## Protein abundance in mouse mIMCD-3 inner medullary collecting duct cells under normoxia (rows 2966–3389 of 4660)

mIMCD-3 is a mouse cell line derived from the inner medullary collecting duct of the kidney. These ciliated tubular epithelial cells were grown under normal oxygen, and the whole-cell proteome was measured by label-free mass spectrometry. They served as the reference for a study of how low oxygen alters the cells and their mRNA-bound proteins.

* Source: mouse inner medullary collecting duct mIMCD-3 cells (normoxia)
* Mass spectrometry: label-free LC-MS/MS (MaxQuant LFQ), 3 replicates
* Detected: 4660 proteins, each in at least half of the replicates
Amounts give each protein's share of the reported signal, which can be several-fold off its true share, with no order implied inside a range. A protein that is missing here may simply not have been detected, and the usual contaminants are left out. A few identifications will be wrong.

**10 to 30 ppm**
gene,accession
2410004B18Rik,Q9CWU4
5730455P16Rik,Q9CYI0
Abcb7,Q61102
Abcg2,Q7TMS5
Abhd10,Q6PE15
Abhd11,Q8K4F5
Abhd6,Q8R2Y0
Abraxas1,Q8BPZ8
Abraxas2,Q3TCJ1
Acot13,Q9CQR4
Acot8,P58137
Adprh,P54923
Aftph,Q80WT5
Akap10,O88845
Akr7a2,Q8CG76
Amfr,Q9R049
Anapc2,Q8BZQ7
Anapc5,Q8BTZ4
Ap1s1,P61967
Ap3s1,Q9DCR2
Apobec3,Q99J72
Arhgap10,Q6Y5D8
Arhgap29,Q8CGF1
Arid1b,E9Q4N7
Arid2,E9Q7E2
Arih1,Q9Z1K5
Arl15,Q8BGR6
Arl8b,Q9CQW2
Arpin,Q9D0A3
Arsa,P50428
Arvcf,P98203
Atad2b,E9Q166
Atg3,Q9CPX6
Atg5,Q99J83
Atp5mg,Q9CPQ8
Atp6v1d,P57746
Aup1,P70295
Aurka,P97477
B2m,P01887
Baiap2,Q8BKX1
Bak1,O08734
Bax,Q07813
Bcap29,Q61334
Bckdk,O55028
Brd1,G5E8P1
Brd7,O88665
Brwd1,Q921C3
Bst2,Q8R2Q8
Bud23,Q9CY21
Bzw2,Q91VK1
Capn5,O08688
Casc3,Q8K3W3
Cbfb,Q08024
Cbr4,Q91VT4
Ccdc137,Q8R0K4
Ccdc50,Q810U5
Ccdc51,Q3URS9
Ccdc88a,Q5SNZ0
Ccnh,Q61458
Cd47,Q61735
Cd9,P40240
Cdh3,P10287
Cdh6,P97326
Cdk5,P49615
Cenpc,P49452
Cep131,Q62036
Cert1,Q9EQG9
Cetn2,Q9R1K9
Cggbp1,Q8BHG9
Chchd1,Q9CQA6
Chmp1a,Q921W0
Chrac1,Q9JKP8
Cip2a,Q8BWY9
Ciz1,Q3UUV0
Ckap2,Q3V1H1
Clptm1,Q8VBZ3
Cmc1,Q9CPZ8
Cmss1,Q9CZT6
Cnot7,Q60809
Cnp,P16330
Coa6,Q8BGD8
Coasy,Q9DBL7
Commd3,Q63829
Cops7b,Q8BV13
Coq9,Q8K1Z0
Cotl1,Q9CQI6
Cox7c,P17665
Crip1,P63254
Crlf3,Q9Z2L7
Csnk1e,Q9JMK2
Ctdspl2,Q8BG15
Cth,Q8VCN5
Ctsc,P97821
Cul5,Q9D5V5
Cxxc1,Q9CWW7
Cyp20a1,Q8BKE6
Dab2,P98078
Dars2,Q8BIP0
Dcp1a,Q91YD3
Ddx10,Q80Y44
Ddx24,Q9ESV0
Dip2b,Q3UH60
Dlgap5,Q8K4R9
Dph5,Q9CWQ0
Dpm1,O70152
Dsc2,P55292
DSCC1,Q14AI0
Efl1,Q8C0D5
Eif4g3,Q80XI3
Eipr1,Q8K0G5
Elf2,Q9JHC9
Elp4,Q9ER73
Elp5,Q99L85
Emc3,Q99KI3
Emc7,Q9EP72
Emsy,Q8BMB0
Enpp4,Q8BTJ4
Epb41l1,Q9Z2H5
Epm2aip1,Q8VEH5
Epn3,Q91W69
Erap1,Q9EQH2
Ercc6l,Q8BHK9
Ergic1,Q9DC16
Eri1,Q7TMF2
Erlec1,Q8VEH8
Esco2,Q8CIB9
Exoc4,O35382
Exoc8,Q6PGF7
Faf1,P54731
Fahd2a,Q3TC72
Fam111a,Q9D2L9
Fam91a1,Q3UVG3
Fat1,F2Z4A3
Fbxo22,Q78JE5
Fcsk,Q7TMC8
Foxc1,Q61572
Foxk1,P42128
Fyttd1,Q91Z49
Galnt2,Q6PB93
Gba1,P17439
Gcsh,Q91WK5
Get4,Q9D1H7
Glmp,Q9JHJ3
Gmpr2,Q99L27
Gna13,P27601
Golim4,Q8BXA1
Gpaa1,Q9WTK3
Gpatch8,A2A6A1
Gpc1,Q9QZF2
Grb7,Q03160
Gss,P51855
Gtf2e1,Q9D0D5
Gtf2e2,Q9D902
Gtf3c3,Q3TMP1
Gtse1,Q8R080
H2bc12,Q8CGP1
Haus6,Q6NV99
Hddc2,Q3SXD3
Hexim1,Q8R409
Hmbs,P22907
Hmgcl,P38060
Hprt1,P00493
Iba57,Q8CAK1
Ift172,Q6VH22
Impdh1,P50096
Ints11,Q9CWS4
Ints12,Q9D168
Ints2,Q80UK8
Ints6,Q6PCM2
Ints9,Q8K114
Irf2bp1,Q8R3Y8
Irf2bpl,Q8K3X4
Iscu,Q9D7P6
Itch,Q8C863
Itgb5,O70309
Jmjd1c,Q69ZK6
Jmjd6,Q9ERI5
Kank2,Q8BX02
Kcmf1,Q80UY2
Kdsr,Q6GV12
Kidins220,E9Q9B7
Kif13b,E9Q4K7
Kifbp,Q6ZPU9
Knop1,Q9Z2Q2
Kpna1,Q60960
Lancl1,O89112
Lrch3,Q8BVU0
Lxn,P70202
Mad2l1,Q9Z1B5
Man2b1,O09159
Map2k1,P31938
Mapk14,P47811
Maz,P56671
Mcrs1,Q99L90
Mcts2,Q9CQ21
Meaf6,Q2VPQ9
Med13,Q5SWW4
Med16,Q6PGF3
Med22,Q62276
Med4,Q9CQA5
Met,P16056
Mettl2,Q8BMK1
Mfn1,Q811U4
Mgme1,Q9CXC3
Minpp1,Q9Z2L6
Mipep,A6H611
Mmtag2,Q99LX5
Morf4l2,Q9R0Q4
Mpdz,Q8VBX6
Mphosph6,Q9D1Q1
Mrpl18,Q9CQL5
Mrpl20,Q9CQL4
Mrpl30,Q9D7N6
Mrpl49,Q9CQ40
Mrpl50,Q8VDT9
Mrpl57,Q9CQF8
Mrps24,Q9CQV5
Mtfr1l,Q9CWE0
Mtpap,Q9D0D3
Mvd,Q99JF5
Mycbp,Q9EQS3
Myo5a,Q99104
Naa20,P61600
Naa35,Q6PHQ8
Naa40,Q8VE10
Nacc1,Q7TSZ8
Naglu,O88325
Nbas,E9Q411
Nbn,Q9R207
Ndufa11,Q9D8B4
Ndufa12,Q7TMF3
Ndufa3,Q9CQ91
Ndufa5,Q9CPP6
Ndufaf7,Q9CWG8
Ndufb11,O09111
Ndufs4,Q9CXZ1
Ndufs7,Q9DC70
Nek7,Q9ES74
Nelfcd,Q922L6
Nfib,P97863
Nfya,P23708
Nipsnap3b,Q9CQE1
Nkap/Nkapl,Q9D0F4
Nmi,O35309
Noa1,Q9JJG9
Nsa2,Q9CR47
Nsd3,Q6P2L6
Nsun5,Q8K4F6
Nt5dc1,Q8C5P5
Nt5dc2,Q91X76
Nubp1,Q9R060
Nubp2,Q9R061
Numb,Q9QZS3
Oas1a,P11928
Orc3,Q9JK30
Orc4,O88708
Ostf1,Q62422
Pacs1,Q8K212
Pakap,O54931
Palm,Q9Z0P4
Pard6b,Q9JK83
Pbk,Q9JJ78
Pccb,Q99MN9
Pcyt2,Q922E4
Pdcd2,P46718
Pdxk,Q8K183
Pecr,Q99MZ7
Pex11b,Q9Z210
Pex5,O09012
Pgm1,Q9D0F9
Pgm3,Q9CYR6
Pgs1,Q8BHF7
Phactr4,Q501J7
Phc2,Q9QWH1
Phf2,Q9WTU0
Phf3,B2RQG2
Pigk,Q9CXY9
Pih1d1,Q9CQJ2
Pik3r4,Q8VD65
Pip4k2b,Q80XI4
Pip4p2,Q9CZX7
Plaur,P35456
Plekha2,Q9ERS5
Plk1,Q07832
Plod2,Q9R0B9
Plpbp,Q9Z2Y8
Pno1,Q9CPS7
Podxl,Q9R0M4
Pole2,O54956
Polr1b,P70700
Polr1e,Q8K202
Polr2f,P61219
Ppm1b,Q99NF7
Ppox,P51175
Ppt2,O35448
Prkacb,P68181
Prkcd,P28867
Prmt3,Q922H1
Prorp,Q8JZY4
Prrc1,Q3UPH1
Psme3ip1,Q91WE2
Psmg3,Q9CZH3
Ptgr2,Q8VDQ1
Ptpa,P58389
Pvr,Q8K094
Pxdn,Q3UQ28
Q6PIU9,Q6PIU9
Qtrt1,Q9JMA2
Rab34,Q64008
Rabep2,Q91WG2
Rbmx,Q9WV02
Recql4,Q75NR7
Rgl3,Q3UYI5
Rhbdd1,Q8BHC7
Rictor,Q6QI06
Rin1,Q921Q7
Riox1,Q9JJF3
Riox2,Q8CD15
Rnaseh2a,Q9CWY8
Rnaseh2b,Q80ZV0
Rpap1,Q80TE0
Rpf1,Q7TND5
Rpia,P47968
Rpl37,Q9D823
Rpp40,Q8R1F9
Rrm1,P07742
Rrp1,P56183
Rsrc2,A2RTL5
Rtf2,Q99K95
Rtn4ip1,Q924D0
Rwdd1,Q9CQK7
Sbno1,Q689Z5
Scd2/Scd3/Scd1/…,P13011
Sdf4,Q61112
Sec24d,Q6NXL1
Serhl,Q9EPB5
Sh3bp1,P55194
Sh3pxd2b,A2AAY5
Shoc2,O88520
Shroom2,A2ALU4
Sirt1,Q923E4
Sirt6,P59941
Skic3,F8VPK0
Slc35a4,A0A087WQH8
Slc4a7,Q8BTY2
Slx9,P58468
Smap1,Q91VZ6
Snap47,Q8R570
Snf8,Q9CZ28
Spryd4,Q91WK1
Srek1ip1,Q4V9W2
Srp9,P49962
Stat3,P42227
Steep1,Q8VDP2
Stom,P54116
Stx8,O88983
Sugp1,Q8CH02
Suox,Q8R086
Surf4,Q64310
Suv39h1,O54864
Syvn1,Q9DBY1
Szrd1,Q6NXN1
Taf10,Q8K0H5
Taf4,E9QAP7
Taf5,Q8C092
Tasor,Q69ZR9
Tbc1d31,Q6NXY1
Tbce,Q8CIV8
Tbrg4,Q91YM4
Terf2ip,Q91VL8
Tex10,Q3URQ0
Tfg,Q9Z1A1
Timm29,Q8BGX2
Tm9sf4,Q8BH24
Tma7,Q8K003
Tmem11,Q8BK08
Tmem201,A2A8U2
Tmem237,Q3V0J1
Tmem33,Q9CR67
Tomm22,Q9CPQ3
Tomm40,Q9QYA2
Tomm6,Q9CQN3
Trappc8,E9PY51
Trip10,Q8CJ53
Trip4,Q9QXN3
Trmt1l,A2RSY6
Tspan8,Q8R3G9
Ttf2,Q5NC05
Tubgcp2,Q921G8
Tubgcp3,P58854
Tyw1,Q8BJM7
Ube2c,Q9D1C1
Ube2g2,P60605
Ubl5,Q9EPV8
Ubr2,Q6WKZ8
Uqcc2,Q9CQY6
Urod,P70697
Usp19,Q3UJD6
Usp4,P35123
Utp11,Q9CZJ1
Vps13a,Q5H8C4
Vps16,Q920Q4
Vps25,Q9CQ80
Vps52,Q8C754
Vti1a,O89116
Vti1b,O88384
Vwa8,Q8CC88
Washc1,Q8VDD8
Wdr4,Q9EP82
Wdr45b,Q9CR39
Xpo4,Q9ESJ0
Xpot,Q9CRT8
Xrn1,P97789
Zbtb7a,O88939
Zc3h7b,F8VPP8
Zfand1,Q8BFR6
Zfp91,Q62511
Znf143,O70230
Znf219,Q6IQX8
Znf281,Q99LI5
Znf740,Q6NZQ6
Znf800,Q0VEE6
Zscan21,Q07231
Zwilch,Q8R060